== Escherichia coli recD – RecBCD enzyme subunit RecD ==

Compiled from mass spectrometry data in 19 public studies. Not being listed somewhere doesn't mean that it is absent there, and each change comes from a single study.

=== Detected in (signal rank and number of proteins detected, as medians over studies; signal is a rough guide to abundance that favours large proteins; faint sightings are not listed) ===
cultured cells — rank 1300 of 2300 (15 studies, middle half 1000 to 1500)
cultured cells (Escherichia coli with Escherichia virus T7) — rank 1400 of 2700 (1 study)
biofilm — rank 1600 of 2400 (1 study)

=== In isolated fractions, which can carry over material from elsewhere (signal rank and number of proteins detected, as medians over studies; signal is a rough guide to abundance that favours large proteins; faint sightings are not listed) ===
cultured cells, protein aggregates — rank 470 of 2400 (1 study)

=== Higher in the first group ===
nitroxoline-resistant mutant M10 vs wild type [Escherichia coli ATCC 25922 grown to early stationary phase in Mueller-Hinton broth]: 1.9× (n=4)

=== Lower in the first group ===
norvaline added vs no addition, editing-deficient IleRS with clpB deletion [Escherichia coli K-12 cells]: 1.5× (n=4)
norvaline added vs no addition, editing-deficient IleRS [Escherichia coli K-12 cells]: 1.7× (n=4)
early stationary phase vs exponential phase [Escherichia coli K-12 DH5α cells grown in M9LB medium]: 1.5× (n=3)